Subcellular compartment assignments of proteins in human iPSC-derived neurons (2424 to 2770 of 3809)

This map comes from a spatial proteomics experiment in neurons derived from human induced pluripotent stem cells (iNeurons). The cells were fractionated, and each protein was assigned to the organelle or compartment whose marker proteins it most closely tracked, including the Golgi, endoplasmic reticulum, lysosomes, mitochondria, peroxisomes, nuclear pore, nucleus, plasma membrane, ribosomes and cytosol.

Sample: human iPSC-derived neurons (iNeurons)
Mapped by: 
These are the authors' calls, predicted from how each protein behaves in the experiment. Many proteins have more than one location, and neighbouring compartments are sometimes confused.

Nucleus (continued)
MSH3 DNA mismatch repair protein Msh3 [P20585]
MSL1 Male-specific lethal 1 homolog [Q68DK7]
MSL2 E3 ubiquitin-protein ligase MSL2 [Q9HCI7]
MT-CO3 Cytochrome c oxidase subunit 3 [P00414]  annotated in UniProt as mitochondrion
MTA1 Metastasis-associated protein MTA1 [Q13330]
MTA2 Metastasis-associated protein MTA2 [O94776]
MTF2 Metal-response element-binding transcription factor 2 [Q9Y483]
MTREX Exosome RNA helicase MTR4 [P42285]
MYBBP1A Myb-binding protein 1A [Q9BQG0]
MYSM1 Deubiquitinase MYSM1 [Q5VVJ2]
MYT1 Myelin transcription factor 1 [Q01538]
MYT1L Myelin transcription factor 1-like protein [Q9UL68]
NAT10 RNA cytidine acetyltransferase [Q9H0A0]
NBN Nibrin [A0A8V8TKY5]
NCOA5 Nuclear receptor coactivator 5 [Q9HCD5]
NCOA6 Nuclear receptor coactivator 6 [Q14686]
NCOR2 Nuclear receptor corepressor 2 [Q9Y618]
NELFA Negative elongation factor A [Q9H3P2]
NFRKB Nuclear factor related to kappa-B-binding protein [Q6P4R8]
NGDN Neuroguidin [Q8NEJ9]
NHP2 H/ACA ribonucleoprotein complex subunit 2 [Q9NX24]
NIFK MKI67 FHA domain-interacting nucleolar phosphoprotein [Q9BYG3]
NIP7 60S ribosome subunit biogenesis protein NIP7 homolog [Q9Y221]
NIPBL Nipped-B-like protein [Q6KC79]
NKX6-1 Homeobox protein Nkx-6.1 [P78426]
NLE1 Notchless protein homolog 1 [Q9NVX2]
NOC2L Nucleolar complex protein 2 homolog [Q9Y3T9]
NOC3L Nucleolar complex protein 3 homolog [Q8WTT2]
NOC4L Nucleolar complex protein 4 homolog [Q9BVI4]
NOL10 Nucleolar protein 10 [Q9BSC4]
NOL11 Nucleolar protein 11 [Q9H8H0]
NOL4 Nucleolar protein 4 [O94818]
NOL4L Nucleolar protein 4 like [A0A087X0N3]
NOL6 Nucleolar protein 6 [Q9H6R4]
NOL7 U3 small nucleolar RNA-associated protein NOL7 [Q9UMY1]
NOL9 Polynucleotide 5'-hydroxyl-kinase NOL9 [Q5SY16]
NOLC1 Nucleolar and coiled-body phosphoprotein 1 [Q14978]
NOM1 Nucleolar MIF4G domain-containing protein 1 [Q5C9Z4]
NOP10 H/ACA ribonucleoprotein complex subunit 3 [Q9NPE3]
NOP14 Nucleolar protein 14 [P78316]
NOP2 28S rRNA (cytosine(4447)-C(5))-methyltransferase [P46087]
NOP53 Ribosome biogenesis protein NOP53 [Q9NZM5]
NOP56 Nucleolar protein 56 [O00567]
NOP58 Nucleolar protein 58 [Q9Y2X3]
NOP9 Nucleolar protein 9 [Q86U38]
NR2C2 Nuclear receptor subfamily 2 group C member 2 [P49116]
NR2F6 Nuclear receptor subfamily 2 group F member 6 [P10588]
NRDE2 Nuclear exosome regulator NRDE2 [Q9H7Z3]
NSA2 Ribosome biogenesis protein NSA2 homolog [O95478]
NSD2 Histone-lysine N-methyltransferase NSD2 [O96028]
NSMCE3 Non-structural maintenance of chromosomes element 3 homolog [Q96MG7]
NSMCE4A Non-structural maintenance of chromosomes element 4 homolog A [Q9NXX6]
NSUN2 RNA cytosine C(5)-methyltransferase NSUN2 [Q08J23]
NUDT16L1 Tudor-interacting repair regulator protein [Q9BRJ7]
NUMA1 Nuclear mitotic apparatus protein 1 [Q14980]
ODF2 Outer dense fiber protein 2 [Q5BJF6]  annotated in UniProt as cytoplasm and cytoskeleton
ONECUT2 One cut domain family member 2 [O95948]
ONECUT3 One cut domain family member 3 [O60422]
ORC2 Origin recognition complex subunit 2 [Q13416]
ORC4 Origin recognition complex subunit 4 [O43929]
PABPN1 Polyadenylate-binding protein 2 [Q86U42]
PAF1 RNA polymerase II-associated factor 1 homolog [Q8N7H5]
PARP1 Poly [ADP-ribose] polymerase 1 [P09874]
PAXBP1 PAX3- and PAX7-binding protein 1 [Q9Y5B6]
PBRM1 Protein polybromo-1 [Q86U86]
PBX1 Pre-B-cell leukemia transcription factor 1 [P40424]
PCBP2 Poly(rC) binding protein 2 [F8VRH0]
PCNA Proliferating cell nuclear antigen [P12004]
PCOLCE2 Procollagen C-endopeptidase enhancer 2 [Q9UKZ9]  annotated in UniProt as secreted
PDCD11 Protein RRP5 homolog [Q14690]
PDS5A Sister chromatid cohesion protein PDS5 homolog A [Q29RF7]
PDS5B Sister chromatid cohesion protein PDS5 homolog B [Q9NTI5]
PDXDC1 Pyridoxal-dependent decarboxylase domain-containing protein 1 [Q6P996]
PELP1 Proline-, glutamic acid- and leucine-rich protein 1 [Q8IZL8]
PES1 Pescadillo homolog [O00541]
PHC3 Polyhomeotic-like protein 3 [Q8NDX5]
PHF12 PHD finger protein 12 [Q96QT6]
PHF14 PHD finger protein 14 [O94880]
PHF2 Lysine-specific demethylase PHF2 [O75151]
PHF20L1 PHD finger protein 20-like protein 1 [A8MW92]
PHF21A PHD finger protein 21A [Q96BD5]
PHF3 PHD finger protein 3 [Q92576]
PHF5A PHD finger-like domain-containing protein 5A [Q7RTV0]
PHIP PH-interacting protein [Q8WWQ0]
PLS3 Plastin-3 [P13797]  annotated in UniProt as cytoplasm
PNMA1 Paraneoplastic antigen Ma1 [Q8ND90]
PNN Pinin [Q9H307]
PNO1 RNA-binding protein PNO1 [Q9NRX1]
POGZ Pogo transposable element with ZNF domain [Q7Z3K3]
POLB DNA polymerase beta [P06746]
POLDIP3 Polymerase delta-interacting protein 3 [Q9BY77]
POLR1A DNA-directed RNA polymerase I subunit RPA1 [O95602]
POLR1B DNA-directed RNA polymerase I subunit RPA2 [Q9H9Y6]
POLR1C DNA-directed RNA polymerases I and III subunit RPAC1 [O15160]
POLR1F DNA-directed RNA polymerase I subunit RPA43 [Q3B726]
POLR2A DNA-directed RNA polymerase II subunit RPB1 [P24928]
POLR2B DNA-directed RNA polymerase II subunit RPB2 [P30876]
POLR2H DNA-directed RNA polymerases I, II, and III subunit RPABC3 [P52434]
POLR2L DNA-directed RNA polymerases I, II, and III subunit RPABC5 [P62875]
POP1 Ribonucleases P/MRP protein subunit POP1 [Q99575]
POU3F1 POU domain, class 3, transcription factor 1 [Q03052]
POU4F1 POU domain, class 4, transcription factor 1 [Q01851]
PPAN-P2RY11 HCG2039996 [A0A0B4J1V8]
PPFIA4 PTPRF interacting protein alpha 4 [A0A8I5QJ45]
PPIH Peptidyl-prolyl cis-trans isomerase H [O43447]
PPIL1 Peptidyl-prolyl cis-trans isomerase-like 1 [Q9Y3C6]
PPIL4 Peptidyl-prolyl cis-trans isomerase-like 4 [Q8WUA2]
PPP1R10 Serine/threonine-protein phosphatase 1 regulatory subunit 10 [Q96QC0]
PPP1R8 Nuclear inhibitor of protein phosphatase 1 [Q12972]
PPP4R3A Serine/threonine-protein phosphatase 4 regulatory subunit 3A [Q6IN85]
PRCC Proline-rich protein PRCC [Q92733]
PRDM2 PR domain zinc finger protein 2 [Q13029]
PRKRIP1 PRKR-interacting protein 1 [Q9H875]
PRP4K Serine/threonine-protein kinase PRP4 homolog [Q13523]
PRPF19 Pre-mRNA-processing factor 19 [Q9UMS4]
PRPF3 U4/U6 small nuclear ribonucleoprotein Prp3 [O43395]
PRPF31 U4/U6 small nuclear ribonucleoprotein Prp31 [Q8WWY3]
PRPF38A Pre-mRNA-splicing factor 38A [Q8NAV1]
PRPF4 U4/U6 small nuclear ribonucleoprotein Prp4 [O43172]
PRPF40A Pre-mRNA-processing factor 40 homolog A [O75400]
PRPF6 Pre-mRNA-processing factor 6 [O94906]
PRPF8 Pre-mRNA-processing-splicing factor 8 [Q6P2Q9]
PRR12 Proline-rich protein 12 [Q9ULL5]
PSIP1 PC4 and SFRS1-interacting protein [O75475]
PSME3IP1 PSME3-interacting protein [Q9GZU8]
PSPC1 Paraspeckle component 1 [Q8WXF1]
PTMS Parathymosin [P20962]
PUF60 Poly(U)-binding-splicing factor PUF60 [Q9UHX1]
PUM3 Pumilio homolog 3 [Q15397]
PUS7 Pseudouridylate synthase 7 homolog [Q96PZ0]
PWP2 Periodic tryptophan protein 2 homolog [Q15269]
PWWP2A PWWP domain-containing protein 2A [Q96N64]
PWWP3A PWWP domain-containing DNA repair factor 3A [Q2TAK8]
RAD21 Double-strand-break repair protein rad21 homolog [O60216]
RALY RNA-binding protein Raly [Q9UKM9]
RBBP4 Histone-binding protein RBBP4 [Q09028]
RBBP7 Histone-binding protein RBBP7 [Q16576]
RBIS Ribosomal biogenesis factor [Q8N0T1]
RBM12B RNA-binding protein 12B [Q8IXT5]
RBM14 RNA-binding protein 14 [Q96PK6]
RBM15 RNA-binding protein 15 [Q96T37]
RBM15B Putative RNA-binding protein 15B [Q8NDT2]
RBM19 Probable RNA-binding protein 19 [Q9Y4C8]
RBM22 Pre-mRNA-splicing factor RBM22 [Q9NW64]
RBM25 RNA-binding protein 25 [P49756]
RBM26 RNA-binding protein 26 [Q5T8P6]
RBM27 RNA-binding protein 27 [Q9P2N5]
RBM3 RNA-binding protein 3 [P98179]
RBM33 RNA-binding protein 33 [Q96EV2]
RBM34 RNA-binding protein 34 [P42696]
RBM4 RNA-binding protein 4 [Q9BWF3]
RBM45 RNA-binding protein 45 [Q8IUH3]
RBM5 RNA-binding protein 5 [P52756]
RBMX RNA-binding motif protein, X chromosome [P38159]
RBMX2 RNA-binding motif protein, X-linked 2 [Q9Y388]
RBMXL1 RNA binding motif protein, X-linked-like-1 [Q96E39]
RBPJ Recombining binding protein suppressor of hairless [Q06330]
RCOR1 REST corepressor 1 [Q9UKL0]
RCOR2 REST corepressor 2 [Q8IZ40]
RECQL ATP-dependent DNA helicase Q1 [P46063]
REPIN1 DNA-binding protein REPIN1 [Q9BWE0]
REXO4 RNA exonuclease 4 [Q9GZR2]
RFC1 Replication factor C subunit 1 [P35251]
RFC3 Replication factor C subunit 3 [P40938]
RFC4 Replication factor C subunit 4 [P35249]
RFX1 MHC class II regulatory factor RFX1 [P22670]
RFX5 DNA-binding protein RFX5 [P48382]
RING1 E3 ubiquitin-protein ligase RING1 [Q06587]
RIOX1 Ribosomal oxygenase 1 [Q9H6W3]
RLF Zinc finger protein Rlf [Q13129]
RNF2 E3 ubiquitin-protein ligase RING2 [Q99496]
RNF20 E3 ubiquitin-protein ligase BRE1A [Q5VTR2]
RNF40 E3 ubiquitin-protein ligase BRE1B [O75150]
RNPC3 RNA-binding region-containing protein 3 [Q96LT9]
RPF1 Ribosome production factor 1 [Q9H9Y2]
RPF2 Ribosome production factor 2 homolog [Q9H7B2]
RPL7L1 Ribosomal protein uL30-like [Q6DKI1]
RPRD2 Regulation of nuclear pre-mRNA domain-containing protein 2 [Q5VT52]
RPS19BP1 Active regulator of SIRT1 [Q86WX3]
RRP1 Ribosomal RNA processing protein 1 homolog A [P56182]
RRP12 RRP12-like protein [Q5JTH9]
RRP15 RRP15-like protein [Q9Y3B9]
RRP1B Ribosomal RNA processing protein 1 homolog B [Q14684]
RRP36 Ribosomal RNA processing protein 36 homolog [Q96EU6]
RRP7A Ribosomal RNA-processing protein 7 homolog A [Q9Y3A4]
RRP8 Ribosomal RNA-processing protein 8 [O43159]
RRP9 U3 small nucleolar RNA-interacting protein 2 [O43818]
RRS1 Ribosome biogenesis regulatory protein homolog [Q15050]
RSF1 Remodeling and spacing factor 1 [Q96T23]
RSL1D1 Ribosomal L1 domain-containing protein 1 [O76021]
RSL24D1 Probable ribosome biogenesis protein RLP24 [Q9UHA3]
RSRC1 Serine/Arginine-related protein 53 [Q96IZ7]
RTF1 RNA polymerase-associated protein RTF1 homolog [Q92541]
SAE1 SUMO-activating enzyme subunit 1 [Q9UBE0]
SAFB Scaffold attachment factor B1 [Q15424]
SAFB2 Scaffold attachment factor B2 [Q14151]
SALL2 Sal-like protein 2 [Q9Y467]
SALL3 Sal-like protein 3 [Q9BXA9]
SAMD1 Sterile alpha motif domain-containing protein 1 [Q6SPF0]
SAP130 Histone deacetylase complex subunit SAP130 [Q9H0E3]
SAP18 Histone deacetylase complex subunit SAP18 [O00422]
SAP30 Histone deacetylase complex subunit SAP30 [O75446]
SAP30L Histone deacetylase complex subunit SAP30L [Q9HAJ7]
SCAF1 Splicing factor, arginine/serine-rich 19 [Q9H7N4]
SCAF4 SR-related and CTD-associated factor 4 [O95104]
SCML2 Sex comb on midleg-like protein 2 [Q9UQR0]
SDAD1 Protein SDA1 homolog [Q9NVU7]
SEMA3D Semaphorin-3D [O95025]  annotated in UniProt as secreted
SENP1 Sentrin-specific protease 1 [Q9P0U3]
SENP2 Sentrin-specific protease 2 [Q9HC62]
SENP7 Sentrin-specific protease 7 [Q9BQF6]  annotated in UniProt as cytoplasm
SETD1A Histone-lysine N-methyltransferase SETD1A [O15047]
SF1 Splicing factor 1 [H7C561]
SF3A1 Splicing factor 3A subunit 1 [Q15459]
SF3A2 Splicing factor 3A subunit 2 [Q15428]
SF3A3 Splicing factor 3A subunit 3 [Q12874]
SF3B1 Splicing factor 3B subunit 1 [O75533]
SF3B2 Splicing factor 3B subunit 2 [Q13435]
SF3B3 Splicing factor 3B subunit 3 [Q15393]
SF3B4 Splicing factor 3B subunit 4 [Q15427]
SF3B5 Splicing factor 3B subunit 5 [Q9BWJ5]
SF3B6 Splicing factor 3B subunit 6 [Q9Y3B4]
SFPQ Splicing factor proline and glutamine rich [A0A8Q3WMA7]
SFSWAP Splicing factor, suppressor of white-apricot homolog [Q12872]
SGF29 SAGA-associated factor 29 [Q96ES7]
SHPRH E3 ubiquitin-protein ligase SHPRH [Q149N8]
SIN3A Paired amphipathic helix protein Sin3a [Q96ST3]
SIN3B Paired amphipathic helix protein Sin3b [O75182]
SLC37A4 Glucose-6-phosphate exchanger SLC37A4 [O43826]  annotated in UniProt as endoplasmic reticulum
SLTM SAFB-like transcription modulator [Q9NWH9]
SLU7 Pre-mRNA-splicing factor SLU7 [O95391]
SLX4 Structure-specific endonuclease subunit SLX4 [Q8IY92]
SLX9 Ribosome biogenesis protein SLX9 homolog [Q9NSI2]
SMARCA5 SWI/SNF-related matrix-associated actin-dependent regulator of chromatin subfamily A member 5 [O60264]
SMARCB1 SWI/SNF-related matrix-associated actin-dependent regulator of chromatin subfamily B member 1 [Q12824]
SMARCC2 SWI/SNF complex subunit SMARCC2 [Q8TAQ2]
SMARCD1 SWI/SNF-related matrix-associated actin-dependent regulator of chromatin subfamily D member 1 [Q96GM5]
SMARCD2 SWI/SNF-related matrix-associated actin-dependent regulator of chromatin subfamily D member 2 [Q92925]
SMARCD3 SWI/SNF-related matrix-associated actin-dependent regulator of chromatin subfamily D member 3 [Q6STE5]
SMC1A Structural maintenance of chromosomes protein 1A [Q14683]
SMC3 Structural maintenance of chromosomes protein 3 [Q9UQE7]
SMC5 Structural maintenance of chromosomes protein 5 [Q8IY18]
SMCHD1 Structural maintenance of chromosomes flexible hinge domain-containing protein 1 [A6NHR9]
SMNDC1 Survival of motor neuron-related-splicing factor 30 [O75940]
SMU1 WD40 repeat-containing protein SMU1 [Q2TAY7]
SNRNP200 U5 small nuclear ribonucleoprotein 200 kDa helicase [O75643]
SNRNP40 U5 small nuclear ribonucleoprotein 40 kDa protein [Q96DI7]
SNRNP70 U1 small nuclear ribonucleoprotein 70 kDa [P08621]
SNRPA1 U2 small nuclear ribonucleoprotein A' [P09661]
SNRPB Small nuclear ribonucleoprotein-associated proteins B and B' [P14678]
SNRPB2 U2 small nuclear ribonucleoprotein B'' [P08579]
SNRPC U1 small nuclear ribonucleoprotein C [P09234]
SNRPD1 Small nuclear ribonucleoprotein Sm D1 [P62314]
SNRPD2 Small nuclear ribonucleoprotein Sm D2 [P62316]
SNRPD3 Small nuclear ribonucleoprotein Sm D3 [P62318]
SNRPE Small nuclear ribonucleoprotein E [P62304]
SNRPF Small nuclear ribonucleoprotein F [P62306]
SNRPGP15 Putative small nuclear ribonucleoprotein G-like protein 15 [A8MWD9]
SNU13 NHP2-like protein 1 [P55769]
SNW1 SNW domain-containing protein 1 [Q13573]
SOBP Sine oculis-binding protein homolog [A7XYQ1]
SOX11 Transcription factor SOX-11 [P35716]
SOX2 Transcription factor SOX-2 [P48431]
SP2 Transcription factor Sp2 [Q02086]
SP4 Transcription factor Sp4 [Q02446]
SPEN Msx2-interacting protein [Q96T58]
SPIN2B Spindlin-2B [Q9BPZ2]
SPIN3 Spindlin-3 [Q5JUX0]
SPOUT1 28S rRNA (uridine-N(3))-methyltransferase [Q5T280]
SRBD1 S1 RNA-binding domain-containing protein 1 [Q8N5C6]
SRCAP Helicase SRCAP [Q6ZRS2]
SREK1 Splicing regulatory glutamine/lysine-rich protein 1 [Q8WXA9]
SRFBP1 Serum response factor-binding protein 1 [Q8NEF9]  annotated in UniProt as cytoplasm and perinuclear region
SRRT Serrate RNA effector molecule homolog [Q9BXP5]
SRSF12 Serine/arginine-rich splicing factor 12 [Q8WXF0]
SS18L1 Calcium-responsive transactivator [O75177]
SSB Lupus La protein [P05455]
SSBP3 Single-stranded DNA-binding protein 3 [Q9BWW4]
STEEP1 STING ER exit protein [Q9H5V9]
STK11 Serine/threonine-protein kinase STK11 [Q15831]
STRBP Spermatid perinuclear RNA-binding protein [Q96SI9]  annotated in UniProt as cytoplasm
SUDS3 Sin3 histone deacetylase corepressor complex component SDS3 [Q9H7L9]
SUGP1 SURP and G-patch domain-containing protein 1 [Q8IWZ8]
SUGP2 SURP and G-patch domain-containing protein 2 [Q8IX01]
SUMO1 Small ubiquitin-related modifier 1 [P63165]
SUPT20H Transcription factor SPT20 homolog [Q8NEM7]
SUPT3H Transcription initiation protein SPT3 homolog [O75486]
SUPT5H Transcription elongation factor SPT5 [O00267]
SUPT6H Transcription elongation factor SPT6 [Q7KZ85]
SUPT7L STAGA complex 65 subunit gamma [O94864]
SURF6 Surfeit locus protein 6 [O75683]
SUV39H2 Histone-lysine N-methyltransferase SUV39H2 [Q9H5I1]
SUZ12 Polycomb protein SUZ12 [Q15022]
SYF2 Pre-mRNA-splicing factor SYF2 [O95926]
SYMPK Symplekin [Q92797]
TADA1 Transcriptional adapter 1 [Q96BN2]
TADA3 Transcriptional adapter 3 [O75528]
TAF2 Transcription initiation factor TFIID subunit 2 [Q6P1X5]
TAF4 Transcription initiation factor TFIID subunit 4 [O00268]
TAF5 Transcription initiation factor TFIID subunit 5 [Q15542]
TAF5L TAF5-like RNA polymerase II p300/CBP-associated factor-associated factor 65 kDa subunit 5L [O75529]
TAF6L TAF6-like RNA polymerase II p300/CBP-associated factor-associated factor 65 kDa subunit 6L [Q9Y6J9]
TAF7 Transcription initiation factor TFIID subunit 7 [Q15545]
TAF9 Transcription initiation factor TFIID subunit 9 [Q16594]
TARDBP TAR DNA-binding protein 43 [Q13148]
TASOR Protein TASOR [Q9UK61]
TASOR2 Transcription activation suppressor family member 2 [A0A8V8TMM4]
TATDN2 3'-5' RNA nuclease TATDN2 [Q93075]
TBL3 Transducin beta-like protein 3 [Q12788]
TBP TATA-box-binding protein [P20226]
TCEA2 Transcription elongation factor A protein 2 [Q15560]
TCEAL2 Transcription elongation factor A protein-like 2 [Q9H3H9]
TERF2IP Telomeric repeat-binding factor 2-interacting protein 1 [Q9NYB0]
TEX10 Testis-expressed protein 10 [Q9NXF1]
TFIP11 Tuftelin-interacting protein 11 [Q9UBB9]
THAP11 THAP domain-containing protein 11 [Q96EK4]
THOC1 THO complex subunit 1 [Q96FV9]
THOC2 THO complex subunit 2 [Q8NI27]
THOC5 THO complex subunit 5 [Q13769]
THOC6 THO complex subunit 6 [Q86W42]
THOC7 THO complex subunit 7 [Q6I9Y2]
THRAP3 Thyroid hormone receptor-associated protein 3 [Q9Y2W1]
THUMPD1 THUMP domain-containing protein 1 [Q9NXG2]
THYN1 Thymocyte nuclear protein 1 [Q9P016]
TINF2 TERF1-interacting nuclear factor 2 [Q9BSI4]
TLK2 Serine/threonine-protein kinase tousled-like 2 [Q86UE8]
TMEM201 Transmembrane protein 201 [Q5SNT2]
TMPO Lamina-associated polypeptide 2, isoform alpha [P42166]
TOP1 DNA topoisomerase 1 [P11387]
TOP2B DNA topoisomerase 2-beta [Q02880]
TOR1AIP1 Torsin-1A-interacting protein 1 [Q5JTV8]
TOX4 TOX high mobility group box family member 4 [O94842]
TRA2A Transformer-2 protein homolog alpha [Q13595]
TRIM24 Transcription intermediary factor 1-alpha [O15164]
TRIM28 Transcription intermediary factor 1-beta [Q13263]
TRIR Telomerase RNA component interacting RNase [Q9BQ61]
TRMT1L tRNA (guanine(27)-N(2))-dimethyltransferase [Q7Z2T5]
TRMT61A tRNA (adenine(58)-N(1))-methyltransferase catalytic subunit TRMT61A [Q96FX7]
TTF1 Transcription termination factor 1 [Q15361]
TUT4 Terminal uridylyltransferase 4 [Q5TAX3]
U2AF1 Splicing factor U2AF 35 kDa subunit [Q01081]
U2AF2 Splicing factor U2AF 65 kDa subunit [P26368]
UBA2 SUMO-activating enzyme subunit 2 [Q9UBT2]
UBL5 Ubiquitin-like protein 5 [Q9BZL1]
UBN1 Ubinuclein-1 [Q9NPG3]
UBN2 Ubinuclein-2 [Q6ZU65]
UBTF Nucleolar transcription factor 1 [P17480]